== LMAN1 (L-type lectin-like domain-containing protein), Macaca fascicularis ==

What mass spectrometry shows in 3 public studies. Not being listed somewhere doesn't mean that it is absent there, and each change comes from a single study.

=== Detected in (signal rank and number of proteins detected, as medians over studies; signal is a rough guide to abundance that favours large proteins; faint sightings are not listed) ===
- cerebrospinal fluid  no. 270 of 640 (1 study)
- liver  no. 730 of 4300 (1 study)

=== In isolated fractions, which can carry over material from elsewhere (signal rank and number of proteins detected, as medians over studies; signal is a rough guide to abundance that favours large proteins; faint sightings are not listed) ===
- cerebral cortex, synaptosomes  no. 2400 of 7900 (1 study)